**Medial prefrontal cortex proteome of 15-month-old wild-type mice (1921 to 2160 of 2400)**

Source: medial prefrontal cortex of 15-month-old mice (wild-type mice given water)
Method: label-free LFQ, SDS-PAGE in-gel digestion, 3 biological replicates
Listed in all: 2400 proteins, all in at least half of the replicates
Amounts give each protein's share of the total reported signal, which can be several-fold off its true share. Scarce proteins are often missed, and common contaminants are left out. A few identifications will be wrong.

PDZ domain-containing protein GIPC1 (Gipc1) [Q9Z0G0]: 17 ppm; 26S proteasome non-ATPase regulatory subunit 9 (Psmd9) [Q9CR00]: 17 ppm; Hippocalcin-like protein 1 (Hpcal1) [P62748]: 17 ppm; Endoplasmic reticulum junction formation protein lunapark (Lnpk) [Q7TQ95]: 17 ppm; UMP-CMP kinase 2, mitochondrial (Cmpk2) [Q3U5Q7]: 17 ppm; Gamma-aminobutyric acid receptor subunit alpha-3 (Gabra3) [P26049]: 17 ppm; Vacuolar protein sorting-associated protein VTA1 homolog (Vta1) [Q9CR26]: 17 ppm; Lipoamide acyltransferase component of branched-chain alpha-keto acid dehydrogenase complex, mitochondrial (Dbt) [P53395]: 17 ppm; Dual specificity mitogen-activated protein kinase kinase 2 (Map2k2) [Q63932]: 16 ppm; Alpha-mannosidase 2C1 (Man2c1) [Q91W89]: 16 ppm; Membrane protein MLC1 (Mlc1) [Q8VHK5]: 16 ppm; Voltage-dependent calcium channel subunit alpha-2/delta-2 (Cacna2d2) [Q6PHS9]: 16 ppm; Elongator complex protein 1 (Elp1) [Q7TT37]: 16 ppm; Secretory carrier-associated membrane protein 4 (Scamp4) [Q9JKV5]: 16 ppm; DAZ-associated protein 1 (Dazap1) [Q9JII5]: 16 ppm; Caprin-1 (Caprin1) [Q60865]: 16 ppm; Inosine-5'-monophosphate dehydrogenase 2 (Impdh2) [P24547]: 16 ppm; DnaJ homolog subfamily A member 3, mitochondrial (Dnaja3) [Q99M87]: 16 ppm; Cyclin-Y (Ccny) [Q8BGU5]: 16 ppm.
SUMO-activating enzyme subunit 2 (Uba2) [Q9Z1F9]: 16 ppm; Fatty acid-binding protein, brain (Fabp7) [P51880]: 16 ppm; Syntaxin-16 (Stx16) [Q8BVI5]: 16 ppm; F-actin-capping protein subunit alpha-1 (Capza1) [P47753]: 16 ppm; MKIAA0044 protein (Ppp2r5c) [Q6ZQK4]: 16 ppm; Nicotinamide phosphoribosyltransferase (Nampt) [Q99KQ4]: 16 ppm; Density-regulated protein (Denr) [Q9CQJ6]: 16 ppm; WD repeat-containing protein 54 (Wdr54) [Q9R0D8]: 16 ppm; Catenin delta-1 (Ctnnd1) [E9Q986]: 16 ppm; Ceruloplasmin (Cp) [Q61147]: 16 ppm; Stomatin-like protein 2, mitochondrial (Stoml2) [Q99JB2]: 16 ppm; Transmembrane emp24 domain-containing protein 9 (Tmed9) [Q99KF1]: 15 ppm; NAD-dependent malic enzyme, mitochondrial (Me2) [Q99KE1]: 15 ppm; Sorting nexin-6 (Snx6) [Q6P8X1]: 15 ppm; Protein enabled homolog (Enah) [Q03173]: 15 ppm; N-terminal EF-hand calcium-binding protein 1 (Necab1) [Q8BG18]: 15 ppm; Mitochondrial nicotinamide adenine dinucleotide transporter SLC25A51 (Slc25a51) [Q5HZI9]: 15 ppm; Endophilin-B1 (Sh3glb1) [Q9JK48]: 15 ppm; RUN domain-containing protein 3A (Rundc3a) [O08576]: 15 ppm.
(3R)-3-hydroxyacyl-CoA dehydrogenase (Hsd17b8) [P50171]: 15 ppm; Protein OSCP1 (Oscp1) [Q8BHW2]: 15 ppm; Phosphatidylinositol transfer protein beta isoform (Pitpnb) [P53811]: 15 ppm; Holocytochrome c-type synthase (Hccs) [P53702]: 15 ppm; Ubiquitin carboxyl-terminal hydrolase 24 (Usp24) [B1AY13]: 15 ppm; Late secretory pathway protein AVL9 homolog (Avl9) [Q80U56]: 15 ppm; Prosaposin (Psap) [Q3UAS4]: 15 ppm; Sphingosine 1-phosphate receptor 1 (S1pr1) [O08530]: 15 ppm; Vesicle transport through interaction with t-SNAREs homolog 1B (Vti1b) [O88384]: 15 ppm; Alpha-crystallin B chain (Cryab) [P23927]: 15 ppm; Fibrinogen beta chain (Fgb) [Q8K0E8]: 15 ppm; Sequestosome-1 (Sqstm1) [Q64337]: 15 ppm; Prostaglandin reductase 2 (Ptgr2) [Q8VDQ1]: 15 ppm; Lambda-crystallin homolog (Cryl1) [Q99KP3]: 15 ppm; Sodium/hydrogen exchanger 1 (Slc9a1) [Q61165]: 15 ppm; Aldehyde dehydrogenase X, mitochondrial (Aldh1b1) [Q9CZS1]: 15 ppm; ATP-binding cassette sub-family E member 1 (Abce1) [P61222]: 15 ppm; Brefeldin A-inhibited guanine nucleotide-exchange protein 1 (Arfgef1) [G3X9K3]: 15 ppm; Serine hydroxymethyltransferase, mitochondrial (Shmt2) [Q9CZN7]: 15 ppm.
Histamine N-methyltransferase (Hnmt) [Q91VF2]: 15 ppm; Charged multivesicular body protein 7 (Chmp7) [Q8R1T1]: 15 ppm; Protein VAC14 homolog (Vac14) [Q80WQ2]: 15 ppm; Microtubule-associated protein 1S (Map1s) [Q8C052]: 15 ppm; Liprin-alpha-2 (Ppfia2) [Q8BSS9]: 15 ppm; Glutamate--cysteine ligase catalytic subunit (Gclc) [P97494]: 15 ppm; Pyridoxine-5'-phosphate oxidase (Pnpo) [Q91XF0]: 15 ppm; Acyl-coenzyme A thioesterase MBLAC2 (Mblac2) [Q8BL86]: 15 ppm; Interleukin-1 receptor accessory protein-like 1 (Il1rapl1) [P59823]: 15 ppm; GPI inositol-deacylase (Pgap1) [Q3UUQ7]: 15 ppm; 1-phosphatidylinositol 4,5-bisphosphate phosphodiesterase delta-1 (Plcd1) [Q8R3B1]: 15 ppm; Presequence protease, mitochondrial (Pitrm1) [Q8K411]: 15 ppm; Intracellular hyaluronan-binding protein 4 (Habp4) [Q9JKS5]: 15 ppm; Phospholipase A-2-activating protein (Plaa) [P27612]: 14 ppm; Gamma-aminobutyric acid receptor-associated protein-like 2 (Gabarapl2) [P60521]: 14 ppm; Ubiquitin conjugation factor E4 B (Ube4b) [Q9ES00]: 14 ppm; Glutamate--cysteine ligase regulatory subunit (Gclm) [O09172]: 14 ppm; Plakophilin-4 (Pkp4) [Q68FH0]: 14 ppm; Clavesin-1 (Clvs1) [Q9D4C9]: 14 ppm.
Glycylpeptide N-tetradecanoyltransferase 2 (Nmt2) [O70311]: 14 ppm; Small G protein signaling modulator 1 (Sgsm1) [Q8BPQ7]: 14 ppm; ADP-ribosylation factor-like protein 1 (Arl1) [P61211]: 14 ppm; 1-phosphatidylinositol 4,5-bisphosphate phosphodiesterase eta-2 (Plch2) [A2AP18]: 14 ppm; WAS/WASL-interacting protein family member 3 (Wipf3) [P0C7L0]: 14 ppm; Sortilin-related receptor (Sorl1) [O88307]: 14 ppm; Serine/threonine-protein kinase B-raf (Braf) [P28028]: 14 ppm; Coiled-coil domain-containing protein 127 (Ccdc127) [Q3TC33]: 14 ppm; Amyloid-beta A4 precursor protein-binding family A member 1 (Apba1) [B2RUJ5]: 14 ppm; Thioredoxin-related transmembrane protein 4 (Tmx4) [Q8C0L0]: 14 ppm; Programmed cell death protein 10 (Pdcd10) [Q8VE70]: 14 ppm; Volume-regulated anion channel subunit LRRC8A (Lrrc8a) [Q80WG5]: 14 ppm; Glutathione synthetase (Gss) [P51855]: 14 ppm; Adenylate cyclase type 5 (Adcy5) [P84309]: 14 ppm; Protein furry homolog (Fry) [E9Q8I9]: 14 ppm; Isobutyryl-CoA dehydrogenase, mitochondrial (Acad8) [Q9D7B6]: 14 ppm; Transgelin-2 (Tagln2) [Q9WVA4]: 14 ppm; Dedicator of cytokinesis protein 4 (Dock4) [P59764]: 14 ppm; Exportin-5 (Xpo5) [Q924C1]: 14 ppm.
Protein shisa-4 (Shisa4) [Q8CA71]: 14 ppm; Outer mitochondrial transmembrane helix translocase (Atad1) [Q9D5T0]: 14 ppm; N-acetyl-D-glucosamine kinase (Nagk) [Q9QZ08]: 14 ppm; Apical junction component 1 homolog (Ajm1) [A2AJA9]: 14 ppm; 5'(3')-deoxyribonucleotidase, mitochondrial (Nt5m) [Q8VCE6]: 13 ppm; RNA binding protein fox-1 homolog 1 (Rbfox1/Rbfox2) [Q9JJ43]: 13 ppm; Dolichyl-diphosphooligosaccharide--protein glycosyltransferase subunit STT3B (Stt3b) [Q3TDQ1]: 13 ppm; Glutamate receptor ionotropic, kainate 3 (Grik3) [B1AS29]: 13 ppm; Potassium/sodium hyperpolarization-activated cyclic nucleotide-gated channel 2 (Hcn2) [O88703]: 13 ppm; Carboxymethylenebutenolidase homolog (Cmbl) [Q8R1G2]: 13 ppm; Heterogeneous nuclear ribonucleoprotein U-like protein 1 (Hnrnpul1) [Q8VDM6]: 13 ppm; Thioredoxin domain-containing protein 5 (Txndc5) [Q91W90]: 13 ppm; Armadillo repeat-containing protein 6 (Armc6) [Q8BNU0]: 13 ppm; Mitochondrial fission regulator 1-like (Mtfr1l) [Q9CWE0]: 13 ppm; La-related protein 1 (Larp1) [Q6ZQ58]: 13 ppm; Ras-related protein Rab-12 (Rab12) [P35283]: 13 ppm; Calcium/calmodulin-dependent protein kinase type 1 (Camk1) [Q91YS8]: 13 ppm; Phosphoacetylglucosamine mutase (Pgm3) [Q9CYR6]: 13 ppm; Oxysterol-binding protein 1 (Osbp) [Q3B7Z2]: 13 ppm.
ADP-ribosylhydrolase ARH1 (Adprh) [P54923]: 13 ppm; Mitochondrial import receptor subunit TOM20 homolog (Tomm20) [Q9DCC8]: 13 ppm; Eukaryotic translation initiation factor 3 subunit G (Eif3g) [Q9Z1D1]: 13 ppm; Mitochondrial potassium channel ATP-binding subunit (Abcb8) [Q9CXJ4]: 13 ppm; Protein phosphatase 1 regulatory subunit 21 (Ppp1r21) [Q3TDD9]: 13 ppm; Cation-dependent mannose-6-phosphate receptor (M6pr) [P24668]: 13 ppm; U2 small nuclear ribonucleoprotein A' (Snrpa1) [P57784]: 13 ppm; 3-ketoacyl-CoA thiolase A, peroxisomal (Acaa1a/Acaa1b) [Q921H8]: 13 ppm; Serine/threonine-protein kinase BRSK2 (Brsk2) [Q69Z98]: 13 ppm; Ubiquitin carboxyl-terminal hydrolase isozyme L5 (Uchl5) [Q9WUP7]: 13 ppm; Trafficking protein particle complex subunit 10 (Trappc10) [Q3TLI0]: 13 ppm; Actin-histidine N-methyltransferase (Setd3) [Q91WC0]: 13 ppm; COP9 signalosome complex subunit 7b (Cops7b) [Q8BV13]: 13 ppm; Transcription elongation regulator 1 (Tcerg1) [Q8CGF7]: 13 ppm; Arf-GAP with SH3 domain, ANK repeat and PH domain-containing protein 1 (Asap1) [Q9QWY8]: 13 ppm; Vacuolar protein sorting-associated protein 18 homolog (Vps18) [Q8R307]: 12 ppm; Inositol polyphosphate 5-phosphatase OCRL (Ocrl) [Q6NVF0]: 12 ppm; Exocyst complex component 6B (Exoc6b) [A6H5Z3]: 12 ppm; TP53-binding protein 1 (Tp53bp1) [P70399]: 12 ppm.
Argininosuccinate lyase (Asl) [Q91YI0]: 12 ppm; Emerin (Emd) [O08579]: 12 ppm; NudC domain-containing protein 3 (Nudcd3) [Q8R1N4]: 12 ppm; Small COPII coat GTPase SAR1B (Sar1b) [Q9CQC9]: 12 ppm; WD repeat-containing protein 26 (Wdr26) [Q8C6G8]: 12 ppm; Protein argonaute-2 (Ago2) [Q8CJG0]: 12 ppm; AH receptor-interacting protein (Aip) [O08915]: 12 ppm; Transient receptor potential cation channel subfamily V member 2 (Trpv2) [Q9WTR1]: 12 ppm; E3 SUMO-protein ligase RanBP2 (Ranbp2) [Q9ERU9]: 12 ppm; Protein tyrosine phosphatase type IVA 2 (Ptp4a2) [O70274]: 12 ppm; Protein FAM114A2 (Fam114a2) [Q8VE88]: 12 ppm; Netrin-G1 (Ntng1) [Q8R4G0]: 12 ppm; Eukaryotic translation elongation factor 1 epsilon-1 (Eef1e1) [Q9D1M4]: 12 ppm; DNA repair nuclease/redox regulator APEX1 (Apex1) [P28352]: 12 ppm; Clathrin interactor 1 (Clint1) [Q99KN9]: 12 ppm; Trans-1,2-dihydrobenzene-1,2-diol dehydrogenase (Dhdh) [Q9DBB8]: 12 ppm; Calmodulin-regulated spectrin-associated protein 2 (Camsap2) [Q8C1B1]: 12 ppm; Ethylmalonyl-CoA decarboxylase (Echdc1) [Q9D9V3]: 12 ppm; Protein shisa-7 (Shisa7) [Q8C3Q5]: 12 ppm.
Diacylglycerol kinase beta (Dgkb) [Q6NS52]: 12 ppm; Epimerase family protein SDR39U1 (Sdr39u1) [Q5M8N4]: 12 ppm; RNA-binding protein EWS (Ewsr1) [Q61545]: 12 ppm; Ig gamma-2A chain C region secreted form (Ighg2c) [P01864]: 12 ppm; Transmembrane protein 9B (Tmem9b) [Q9JJR8]: 12 ppm; CUB and Sushi multiple domains 2 (Csmd2) [V9GX34]: 12 ppm; Spermine synthase (Sms) [P97355]: 12 ppm; Lysosomal protective protein (Ctsa) [P16675]: 12 ppm; Sodium- and chloride-dependent glycine transporter 1 (Slc6a9) [P28571]: 12 ppm; Regulator of G-protein signaling 7-binding protein (Rgs7bp) [Q8BQP9]: 12 ppm; Immunoglobulin superfamily member 21 (Igsf21) [Q7TNR6]: 12 ppm; DnaJ heat shock protein family (Hsp40) member C13 (Dnajc13) [G3X922]: 12 ppm; Lysosomal alpha-glucosidase (Gaa) [P70699]: 12 ppm; Palmitoyl-protein thioesterase ABHD10, mitochondrial (Abhd10) [Q6PE15]: 12 ppm; Ubiquinone biosynthesis monooxygenase COQ6, mitochondrial (Coq6) [Q8R1S0]: 12 ppm; Vacuolar protein sorting-associated protein 16 homolog (Vps16) [Q920Q4]: 12 ppm; Eukaryotic peptide chain release factor subunit 1 (Etf1) [Q8BWY3]: 12 ppm; Voltage-gated potassium channel KCNC1 (Kcnc1) [P15388]: 12 ppm; Leucine-rich repeat-containing protein 73 (Lrrc73) [B2RWC4]: 11 ppm.
Protein-lysine N-trimethyltransferase SMYD5 (Smyd5) [Q3TYX3]: 11 ppm; Ras-related protein Rab-9B (Rab9b) [Q8BHH2]: 11 ppm; Serine/threonine-protein kinase OSR1 (Oxsr1) [Q6P9R2]: 11 ppm; Myosin-14 (Myh14) [Q6URW6]: 11 ppm; Syntaphilin (Snph) [Q80U23]: 11 ppm; Acyl-CoA-binding domain-containing protein 6 (Acbd6) [Q9D061]: 11 ppm; Voltage-dependent L-type calcium channel subunit beta-3 (Cacnb3) [P54285]: 11 ppm; ADP-ribosylation factor-binding protein GGA1 (Gga1) [Q8R0H9]: 11 ppm; Attractin (Atrn) [Q9WU60]: 11 ppm; DnaJ homolog subfamily C member 8 (Dnajc8) [Q6NZB0]: 11 ppm; Phosphatidate cytidylyltransferase, mitochondrial (Tamm41) [Q3TUH1]: 11 ppm; Phosphatidylinositol 3,4,5-trisphosphate-dependent Rac exchanger 1 protein (Prex1) [Q69ZK0]: 11 ppm; Nuclear transport factor 2 (Nutf2) [P61971]: 11 ppm; Aminoacyl tRNA synthase complex-interacting multifunctional protein 2 (Aimp2) [Q8R010]: 11 ppm; Tetraspanin-2 (Tspan2) [Q922J6]: 11 ppm; Coronin-2A (Coro2a) [Q8C0P5]: 11 ppm; Trafficking protein particle complex subunit 9 (Trappc9) [Q3U0M1]: 11 ppm; Neuroligin-1 (Nlgn1) [Q99K10]: 11 ppm; Sorbin and SH3 domain-containing protein 1 (Sorbs1) [Q62417]: 11 ppm.
Adenylate cyclase type 1 (Adcy1) [O88444]: 11 ppm; Prefoldin subunit 5 (Pfdn5) [Q9WU28]: 11 ppm; Integral membrane protein 2C (Itm2c) [Q91VK4]: 11 ppm; CCA tRNA nucleotidyltransferase 1, mitochondrial (Trnt1) [Q8K1J6]: 11 ppm; Charged multivesicular body protein 6 (Chmp6) [P0C0A3]: 11 ppm; Tubulin--tyrosine ligase-like protein 12 (Ttll12) [Q3UDE2]: 11 ppm; S-methyl-5'-thioadenosine phosphorylase (Mtap) [Q9CQ65]: 11 ppm; Rho GTPase-activating protein 26 (Arhgap26) [Q6ZQ82]: 11 ppm; Golgi phosphoprotein 3 (Golph3) [Q9CRA5]: 11 ppm; Heterogeneous nuclear ribonucleoprotein H3 (Hnrnph3) [D3YWT1]: 11 ppm; Actin-binding LIM protein 1 (Ablim1) [Q8K4G5]: 11 ppm; Acylphosphatase-1 (Acyp1) [P56376]: 11 ppm; Succinate--CoA ligase [GDP-forming] subunit beta, mitochondrial (Suclg2) [Q9Z2I8]: 11 ppm; CUB and sushi domain-containing protein 1 (Csmd1) [Q923L3]: 11 ppm; Structural maintenance of chromosomes protein 1A (Smc1a) [Q9CU62]: 11 ppm; A-kinase anchor protein 12 (Akap12) [Q9WTQ5]: 11 ppm; Serine/threonine-protein kinase LMTK3 (Lmtk3) [Q5XJV6]: 11 ppm; AP-3 complex subunit sigma-2 (Ap3s2) [Q8BSZ2]: 11 ppm; Eukaryotic translation initiation factor 3 subunit M (Eif3m) [Q99JX4]: 11 ppm.
Cullin-4B (Cul4b) [A2A432]: 11 ppm; Inositol 1,4,5-trisphosphate-gated calcium channel ITPR3 (Itpr3) [P70227]: 11 ppm; Ras-related GTP-binding protein A (Rraga) [Q80X95]: 10 ppm; Phosphatidylinositol 3,4,5-trisphosphate 3-phosphatase and dual-specificity protein phosphatase PTEN (Pten) [O08586]: 10 ppm; Tumor susceptibility gene 101 protein (Tsg101) [Q61187]: 10 ppm; Phosphatidylglycerophosphatase and protein-tyrosine phosphatase 1 (Ptpmt1) [Q66GT5]: 10 ppm; Branched-chain-amino-acid aminotransferase, mitochondrial (Bcat2) [O35855]: 10 ppm; rRNA 2'-O-methyltransferase fibrillarin (Fbl) [P35550]: 10 ppm; Laminin subunit alpha-1 (Lama1) [P19137]: 10 ppm; CXXC motif containing zinc binding protein (Czib) [Q8BHG2]: 10 ppm; IST1 homolog (Ist1) [Q9CX00]: 10 ppm; U1 small nuclear ribonucleoprotein 70 kDa (Snrnp70) [Q62376]: 10 ppm; GTP-binding protein Di-Ras1 (Diras1) [Q91Z61]: 10 ppm; DCN1-like protein 1 (Dcun1d1) [Q9QZ73]: 10 ppm; Cytohesin-2 (Cyth2) [P63034]: 10 ppm; GrpE protein homolog 1, mitochondrial (Grpel1) [Q99LP6]: 10 ppm; Iron-sulfur cluster assembly enzyme ISCU (Iscu) [Q9D7P6]: 10 ppm; AP-1 complex subunit sigma-1A (Ap1s1) [P61967]: 10 ppm; Vacuolar protein sorting-associated protein 4A (Vps4a) [Q8VEJ9]: 10 ppm.
Ras-related protein Rab-8B (Rab8b) [P61028]: 10 ppm; N-acylneuraminate-9-phosphatase (Nanp) [Q9CPT3]: 10 ppm; Galectin-1 (Lgals1) [P16045]: 10 ppm; Potassium voltage-gated channel subfamily B member 1 (Kcnb1) [Q03717]: 10 ppm; Importin-11 (Ipo11) [Q8K2V6]: 10 ppm; Asparagine synthetase [glutamine-hydrolyzing] (Asns) [Q61024]: 9.9 ppm; Complexin-1 (Cplx1) [P63040]: 9.9 ppm; Bis(5'-adenosyl)-triphosphatase (Fhit) [O89106]: 9.9 ppm; ADP-ribosylhydrolase ARH3 (Adprs) [Q8CG72]: 9.8 ppm; Secernin-3 (Scrn3) [Q3TMH2]: 9.8 ppm; Potassium voltage-gated channel subfamily A member 1 (Kcna1) [P16388]: 9.8 ppm; E3 ubiquitin-protein ligase TRIM9 (Trim9) [Q8C7M3]: 9.8 ppm.